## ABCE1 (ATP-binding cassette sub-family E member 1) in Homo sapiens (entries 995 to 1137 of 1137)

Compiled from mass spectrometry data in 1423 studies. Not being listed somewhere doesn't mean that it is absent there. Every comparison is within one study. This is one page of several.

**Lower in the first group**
• 60 days of differentiation vs undifferentiated stem cells — human neocortex-derived neuroepithelial stem cell cultures — 1.8× (n=3)
• 90 days of differentiation vs undifferentiated stem cells — human neocortex-derived neuroepithelial stem cell cultures — 1.7× (n=3)
• 120 days of differentiation vs undifferentiated stem cells — human neocortex-derived neuroepithelial stem cell cultures — 1.8× (n=2)
• embryoid body differentiation vs undifferentiated stem cells — embryoid bodies differentiated from human HS980 embryonic stem cells vs human HS980 embryonic stem cells — 1.4× (n=3)
• Barrett's esophagus vs normal esophagus — esophageal biopsies from humans — 2.1× (n=5)
• neoplastic parenchyma vs histologically healthy acinar parenchyma — microdissected parenchymal regions of pancreas from pancreatic ductal adenocarcinoma patients — 2.2× (n=9)
• gefitinib-resistant HCC827/GR vs parental HCC827 — human HCC827 lung adenocarcinoma cells — 2.2× (n=3)
• Melissa officinalis extract (375 µg/ml, 48 h) vs vehicle control — human HCT116 colorectal carcinoma cells — 1.4× (n=3)
• MRPS27 knockout vs wild type — human HEK293 cells — 3× (n=4)
• chronic heat stress 39 °C for 4 days vs 37 °C, wild type — human HEK293T cells — 1.6× (n=3)
• chronic heat stress 39 °C for 4 days vs 37 °C, Hsp90α knockout — human HEK293T cells — 1.8× (n=3)
• chronic heat stress 39 °C for 4 days vs 37 °C, Hsp90β knockout — human HEK293T cells — 1.7× (n=3)
• day 12 of hepatogenic differentiation vs day 0 undifferentiated — human induced pluripotent stem cells undergoing hepatogenic differentiation — 2.9× (n=4)
• day 12 of HC3X differentiation vs day 0 undifferentiated — human induced pluripotent stem cells undergoing hepatogenic differentiation — 3.8× (n=4)
• day 20 of HC3X differentiation vs day 0 undifferentiated — human induced pluripotent stem cells undergoing hepatogenic differentiation — 5.4× (n=4)
• HK83 Δtle5 Δglh vs wild-type HK83, both with A. actinomycetemcomitans JP2 — immortalized human gingival keratinocyte HGEK-16 cells — 1.7× (n=6)
• RSL3 vs vehicle (DMSO) — human HT-1080 fibrosarcoma cells — 1.4× (n=3)
• day 7 vs day 0 of differentiation — human imBMEP-A immortalized bone marrow erythroid progenitor cells — 3.9× (n=8)
• induced hepatocytes vs iPSCs, both control — induced hepatocytes differentiated from human iPSCs in culture vs human induced pluripotent stem cells — 2× (n=5)
• Ngn2-induced neurons (18 days) vs hiPSCs — human hiPSC-derived Ngn2-induced neurons vs human hiPSCs — 2.2× (n=2)
• differentiation time point 10 vs time point 1 — human iPSC-derived NGN2-induced glutamatergic neurons — 2× (n=2)
• day 2 vs day 0 of neuronal differentiation — H9 human embryonic stem cells differentiating into induced neurons by NGN2 induction — 1.3× (n=2)
• day 4 vs day 0 of neuronal differentiation — H9 human embryonic stem cells differentiating into induced neurons by NGN2 induction — 1.4× (n=2)
• day 6 vs day 0 of neuronal differentiation — H9 human embryonic stem cells differentiating into induced neurons by NGN2 induction — 1.5× (n=2)
• day 8 vs day 0 of neuronal differentiation — H9 human embryonic stem cells differentiating into induced neurons by NGN2 induction — 1.7× (n=2); this study has 2 more such comparisons
• 9 days of differentiation vs undifferentiated iPSCs — human iPSC-derived NGN2-induced glial-free excitatory neurons (igNeurons) differentiated from iPSCs — 4.3× (n=3)
• day 15 vs day 9 of differentiation — human iPSC-derived NGN2-induced glial-free excitatory neurons (igNeurons) differentiated from iPSCs — 1.7× (n=3)
• day 40 neurons vs undifferentiated iPSCs — human iPSC-derived NGN2-induced glial-free excitatory neurons (igNeurons) differentiated from iPSCs — 3.9× (n=3)
• day 7 of neuronal induction vs undifferentiated iPSCs — human iPSC-derived cells carrying doxycycline-inducible NGN2, cultured feeder-free — 2.1× (n=3)
• day 14 of neuronal induction vs undifferentiated iPSCs — human iPSC-derived cells carrying doxycycline-inducible NGN2, cultured feeder-free — 2.1× (n=3)
• day 17 of differentiation vs day 0 — human induced pluripotent stem cells differentiated into keratinocytes in culture — 1.7× (n=5)
• day 7 of neuronal differentiation vs undifferentiated iPSCs — human KOLF2.1J iPSCs differentiated into neurons in culture — 3× (n=5)
• day 10 of neuronal differentiation vs undifferentiated iPSCs — human KOLF2.1J iPSCs differentiated into neurons in culture — 2.8× (n=5)
• day 14 of neuronal differentiation vs undifferentiated iPSCs — human KOLF2.1J iPSCs differentiated into neurons in culture — 3× (n=5)
• day 21 of neuronal differentiation vs undifferentiated iPSCs — human KOLF2.1J iPSCs differentiated into neurons in culture — 3× (n=5)
• day 28 of neuronal differentiation vs undifferentiated iPSCs — human KOLF2.1J iPSCs differentiated into neurons in culture — 2.7× (n=5)
• day 5 vs day 0 of doxycycline-induced NGN3 differentiation — human NGN3-inducible iPSC-derived neurons (NGN3m line) differentiated in culture — 1.9× (n=3)
• day 5 vs day 3 of doxycycline-induced NGN3 differentiation — human NGN3-inducible iPSC-derived neurons (NGN3m line) differentiated in culture — 1.6× (n=3)
• day 7 of differentiation vs day 0 iPSCs — human Ff-I01 iPSCs differentiated into hepatocyte-like cells in 2D culture — 2.7× (n=3)
• day 9 of differentiation vs day 0 iPSCs — human Ff-I01 iPSCs differentiated into hepatocyte-like cells in 2D culture — 2.5× (n=3)
• day 11 of differentiation vs day 0 iPSCs — human Ff-I01 iPSCs differentiated into hepatocyte-like cells in 2D culture — 3.1× (n=3)
• day 13 of differentiation vs day 0 iPSCs — human Ff-I01 iPSCs differentiated into hepatocyte-like cells in 2D culture — 3.6× (n=3); this study has 2 more such comparisons
• apical-out suspension culture vs Matrigel culture, both in differentiation medium for 6 days — human jejunal enteroids derived from adult stem cells — 2.9× (n=4)
• differentiation day 3 (72 h) vs proliferating myoblasts (day -1) — immortalized human KM155C25 skeletal muscle satellite cells — 1.3× (n=3)
• differentiation day 4 (96 h) vs proliferating myoblasts (day -1) — immortalized human KM155C25 skeletal muscle satellite cells — 1.3× (n=3)
• 10 nM R1881 vs ethanol vehicle — human LNCaP cells grown in charcoal-stripped serum medium — 1.7× (n=3)
• day 15 of differentiation vs day 0, wild type — human LUHMES cells differentiated towards neurons in culture — 2.5× (n=3)
• TGF-β1 (10 days) vs untreated — human MCF10A cells — 1.3× (n=2)
• co-culture with neural progenitor cells vs spheroids alone — human MCF-7 breast cancer cells FACS-sorted from 3D spheroids — 1.4× (n=4)
• long-term estrogen-deprived (LTED) vs parental, both serum-starved and unstimulated — human MCF7 breast cancer cells — 1.6× (n=3)
• long-term estrogen-deprived (LTED) cells in their own estrogen-free medium vs parental cells in normal medium — human MCF7 breast cancer cells — 1.8× (n=3)
• long-term estrogen deprivation vs parental regular medium — human MCF7 breast cancer cells — 1.7× (n=3)
• palbociclib (7 days) vs DMSO, in serum-containing medium — human MDA-MB-231 breast cancer cells — 1.6× (n=2)
• palbociclib (7 days) vs DMSO, serum-free medium for the last 24 h — human MDA-MB-231 breast cancer cells — 1.3× (n=3)
• Melbourne Medium vs conventional DMEM, both in 2D culture — human MDA-MB-231 breast cancer cells — 1.7× (n=4)
• formalin-fixed paraffin-embedded vs fresh frozen preservation — WHO grade I meningioma tumour tissue from patients — 1.6× (n=8)
• neural progenitor cells vs pluripotent stem cells — neural progenitor cells differentiated from human induced pluripotent stem cells vs human induced pluripotent stem cells — 3.4× (n=6)
• acinar cell carcinoma vs normal — formalin-fixed paraffin-embedded pancreas tissue from people — 1.7× (n=9)
• pancreatoblastoma vs normal — formalin-fixed paraffin-embedded pancreas tissue from people — 1.8× (n=9)
• pancreatic ductal adenocarcinoma vs normal — formalin-fixed paraffin-embedded pancreas tissue from people — 1.7× (n=9)
• 5 uM brequinar (24 h) vs DMSO — human PaTu-8902 pancreatic cancer cells — 1.5× (n=3)
• 500 nM brequinar (7 days) vs DMSO — human PaTu-8902 pancreatic cancer cells — 1.7× (n=3)
• 5 uM brequinar (7 days) vs DMSO — human PaTu-8902 pancreatic cancer cells — 1.8× (n=3)
• erythrocytes vs circulating reticulocytes — human erythrocytes isolated from peripheral blood vs human circulating reticulocytes isolated from peripheral blood — 5× (n=4)
• day 3 vs day 0 of neuronal induction, 2D culture — human ReNcell neural stem cells differentiated into neurons — 1.4× (n=2)
• day 8 vs day 0 of neuronal induction, 2D culture — human ReNcell neural stem cells differentiated into neurons — 1.6× (n=2)
• day 18 vs day 0 of neuronal induction, 2D culture — human ReNcell neural stem cells differentiated into neurons — 1.4× (n=2)
• FLCN knockout vs FLCN wild-type — human RPTEC/TERT1 renal proximal tubular epithelial cells — 1.6× (n=3)
• differentiated vs undifferentiated, wild type — human SH-SY5Y neuroblastoma cells — 1.8× (n=3)
• retinoic acid then retinoic acid plus TPA in 3% FBS for 6 days vs undifferentiated — human SH-SY5Y neuroblastoma cells — 1.5× (n=3)
• FB23-2 (8 µM, 24 h) vs DMSO — patient-derived SU-DIPGXIII diffuse midline glioma cells — 1.6× (n=3)
• Sertoli cell only syndrome vs obstructive azoospermia with normal spermatogenesis — formalin-fixed paraffin-embedded testis biopsies from men with azoospermia — 1.7× (n=9)
• PMA-differentiated M0 macrophages vs undifferentiated THP-1 monocytes — PMA-differentiated human THP-1 macrophages vs human THP-1 cells — 1.5× (n=3)

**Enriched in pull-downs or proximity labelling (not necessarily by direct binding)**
• Nsp1 pull-down vs control pull-down — affinity purifications from human cells expressing SARS-CoV-2 Nsp1 — 300× (n=3)
• BioID2-CRBN pull-down vs control — streptavidin pull-downs of biotinylated proteins from cultured human epithelial cells expressing BioID2 constructs — 2.2× (n=5)
• RAF1 catalytic domain-TurboID vs GFP-TurboID, both in full medium — streptavidin pull-downs of biotinylated proteins from human cells with doxycycline-inducible TurboID fusions — 2× (n=3)
• RAF1 catalytic domain-TurboID vs GFP-TurboID, both serum starved for 20 h — streptavidin pull-downs of biotinylated proteins from human cells with doxycycline-inducible TurboID fusions — 5× (n=3)
• RAF1 catalytic domain-TurboID vs GFP-TurboID, both amino acid starved for 30 min — streptavidin pull-downs of biotinylated proteins from human cells with doxycycline-inducible TurboID fusions — 2.3× (n=3)
• PIH1D1 BioID vs EGFP BioID, with FBS — streptavidin pull-downs of BioID-labelled proteins from human Flp-In T-REx 293 cells — 4.2× (n=3)
• PIH1D1 BioID vs EGFP BioID, starvation — streptavidin pull-downs of BioID-labelled proteins from human Flp-In T-REx 293 cells — 2× (n=3)
• UXT BioID vs EGFP BioID, starvation — streptavidin pull-downs of BioID-labelled proteins from human Flp-In T-REx 293 cells — 2× (n=3)
• BirA*-CAPAM pull-down vs BirA* alone — streptavidin BioID pull-downs from human HEK293 T-REx Flp-In cells — quantified only in CAPAM bait (n=3)
• RNA1.2 sense probe vs antisense probe — lncRNA RAP-MS pull-downs from human foreskin fibroblasts lytically infected with HCMV Toledo — quantified only in RNA1.2 sense (n=2)
• RPS3A-GFP pull-down vs untagged control — anti-GFP pull-downs from human HCT116 cells — 3.3× (n=3)
• RNPS1 RRM-TurboID vs NLS-TurboID control — streptavidin pull-downs of biotinylated proteins from human HEK293 Flp-In T-REx cells expressing FLAG-TurboID constructs — quantified only in RNPS1 RRM (n=4)
• TurboID-CFTR WT pull-down vs non-transfected cells — streptavidin pull-downs of biotinylated proteins from human HEK293 cells — 3.3× (n=4)
• FLAG-SCRIB pull-down vs control pull-down — anti-FLAG pull-downs from human HEK293T cells — 4× (n=9)
• StrepII-GIGYF2 pull-down vs mock transfection beads — StrepII pull-downs from human HEK293T cells — 3× (n=3)
• StrepII-GIGYF2 pull-down with RNase A vs mock transfection beads — StrepII pull-downs from human HEK293T cells — 8× (n=3)
• StrepII-GIGYF2 pull-down from spliceostatin A-treated cells vs mock transfection beads — StrepII pull-downs from human HEK293T cells — 2.5× (n=3)
• TRMT112-BirA* pull-down vs BirA* alone — BioID streptavidin pull-downs from human HEK293T cells — 3.5× (n=5)
• TRMT112-BirA* pull-down vs eGFP-BirA* — BioID streptavidin pull-downs from human HEK293T cells — 2.9× (n=5)
• SFB-FAM134B pull-down vs SFB-empty pull-down, both with non-targeting siRNA — pull-downs of SFB-tagged proteins from human HEK293T cells — 2× (n=3)
• anti-GFP vs anti-IgG pull-down, cells expressing mRFP-Q74 and GFP-SPP — immunoprecipitates from human HEK293T cells — quantified only in anti-GFP, Q74+SPP (n=3)
• AIFM1-HA pull-down vs mock — anti-HA pull-downs from human HEK293T AIFM1 knockout cells — 3.1× (n=4)
• HA-PRRC2B long pull-down vs HA-mCherry control — anti-HA pull-downs from human HEK293T cells transiently expressing HA-tagged proteins — 10× (n=4)
• Flag-p62 pull-down vs empty vector pull-down — anti-Flag pull-downs from human HEK293T cells — 5.3× (n=3)
• TOMM22-FLAG pull-down vs empty vector pull-down — anti-FLAG pull-downs from mitochondria of human HEK293T cells — 2.4× (n=4)
• BBS6-GFP pull-down vs GFP alone — anti-GFP pull-downs from human HEK293T cells transfected with GFP constructs — quantified only in BBS6 bait (n=4)
• HBc-HA pull-down vs empty vector control pull-down — anti-HA pull-downs from human HepG2-NTCP cells transfected with empty vector or HA-tagged hepatitis B virus core protein — quantified only in HBc-HA (n=3)
• FLAG-EGFR pull-down vs empty vector — anti-FLAG pull-downs from human HKE3 colorectal cells (low mutant KRAS G13D) — 2.8× (n=5)
• GFP-PRICKLE1 pull-down vs GFP alone — anti-GFP pull-downs from human MDA-MB-231 breast cancer cells stably expressing GFP or GFP-PRICKLE1 — 5.9× (n=2)
• IFNAR1-TurboID vs Lyn11-GFP-TurboID, both with IFN-α2 for 60 min — streptavidin pull-downs of biotinylated proteins from human MRC-5/hTERT lung fibroblasts expressing TurboID fusions — 19× (n=3)
• endocytosed biotinylated capture vs control capture, hypoxia — streptavidin pull-downs from patient-derived glioblastoma culture U3047MG — 12× (n=3)
• surface-biotinylated capture vs control capture, hypoxia — streptavidin pull-downs from patient-derived glioblastoma culture U3017MG — 9.6× (n=3)
• endocytosed biotinylated capture vs control capture, hypoxia — streptavidin pull-downs from patient-derived glioblastoma culture U3017MG — 13× (n=3)
• TwinStrep-CCT1 pull-down vs mock translation — StrepTactin pull-downs from in vitro translation reactions in rabbit reticulocyte lysate — quantified only in CCT1 bait (n=3)
• mouse anti-ITM2B pull-down vs mouse IgG control — anti-ITM2B immunoprecipitates from post-mortem human retina — 16× (n=3, technical repeats)

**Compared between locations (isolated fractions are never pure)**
• nucleus vs cytosol, resting cells — Homo sapiens CD4+ T cells — 4.2× lower (n=3)
• membrane/organelle fraction vs cytosol, resting cells — Homo sapiens CD4+ T cells — 3.2× lower (n=3)
• nucleus vs cytoplasm in mock-infected cells — Homo sapiens cultured cells — 2.7× lower (n=4)
• exomeres vs extracellular vesicle pellet, 2D culture — conditioned medium of human DiFi colorectal cancer cells — 2.1× lower (n=3)
• supermeres vs extracellular vesicle pellet, 2D culture — conditioned medium of human DiFi colorectal cancer cells — 7.2× lower (n=3)
• exomeres vs extracellular vesicle pellet, 3D culture — conditioned medium of human DiFi colorectal cancer cells — 7.9× lower (n=3)
• supermeres vs extracellular vesicle pellet, 3D culture — conditioned medium of human DiFi colorectal cancer cells — quantified only in EV pellet 3D (n=3)
• fibroblasts vs embryonic stem cells — Homo sapiens — 1.6× lower (n=3)
• fibroblastic foci vs IPF alveoli — laser-capture microdissected formalin-fixed lung tissue from humans — 1.6× higher (n=12)
• foreskin fibroblasts vs H9 embryonic stem cells — Homo sapiens — 1.3× lower (n=3)
• nuclear vs cytoplasmic fraction, mock-infected — Homo sapiens foreskin fibroblasts — 4.1× lower (n=3)
• nuclear fraction vs cytoplasmic fraction — Homo sapiens HEK293F cells — 6.2× lower (n=4)
• hepatic stellate cells vs hepatocytes — Homo sapiens — 4× higher (n=3)
• HLE cells vs PH5CH hepatocytes — Homo sapiens — 1.6× higher (n=3)
• 100,000 g pellet vs 10,000 g pellet — extracellular vesicles from conditioned medium of human Jurkat cells — 1.6× higher (n=3)
• KURAMOCHI vs NIHOVCAR3 cells — Homo sapiens — 1.7× lower (n=6)
• liver sinusoidal endothelial cells vs hepatocytes — Homo sapiens — 5.6× higher (n=3)
• low-density vs normal-density neutrophils, both from G-CSF-treated donors — Homo sapiens — 9.7× higher (n=6)
• MoVes vs small EVs — extracellular vesicles from human MDA-MB-231 breast cancer cells — 2× lower (n=3)
• monocytes vs CD8+ T cells — Homo sapiens — 2× lower (n=4)
• nucleus vs whole cell input — human neural stem cells — 1.6× lower (n=4)
• nucleus vs cytosol — human neural stem cells — 1.6× lower (n=4)
• islets vs exocrine tissue, non-pregnant — Homo sapiens — 1.9× lower (n=6)
• PC3 vs 22RV1 cells, both vehicle controls in full medium — Homo sapiens — 2.7× higher (n=2)
• RKO cells vs iPSCs — Homo sapiens — 1.4× lower (n=3)
• small extracellular vesicles vs cell lysate — human SW480 colorectal cancer cells — 3.6× lower (n=3)
• large extracellular vesicles vs cell lysate — human SW480 colorectal cancer cells — 2.5× lower (n=3)
• small extracellular vesicles vs cell lysate — human SW620 colorectal cancer cells — 3.9× lower (n=3)
• large extracellular vesicles vs cell lysate — human SW620 colorectal cancer cells — 1.9× lower (n=3)

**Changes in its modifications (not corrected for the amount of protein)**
• K15 acetylation (P61221): HDAC3 knockout with catalytically inactive HDAC3 vs wild type — human HAP1 cells — 1.6× lower (n=3)
• K343 acetylation (P61221): HDAC3 knockout with catalytically inactive HDAC3 vs wild type — human HAP1 cells — 2× lower (n=3)
• K431 acetylation (P61221): HDAC3 knockout with catalytically inactive HDAC3 vs wild type — human HAP1 cells — 1.4× lower (n=3)
• K579 acetylation (P61221): HDAC3 knockout with catalytically inactive HDAC3 vs wild type — human HAP1 cells — 1.3× lower (n=3)
• S328 phosphorylation (P61221): 30 min anti-IgM stimulation vs unstimulated, both with DMSO solvent — human BL-2 Burkitt lymphoma cells — 1.5× higher (n=2)
• T42 phosphorylation (P61221): 30 min anti-IgM stimulation vs unstimulated, both with DMSO solvent — human BL-2 Burkitt lymphoma cells — 1.3× lower (n=2)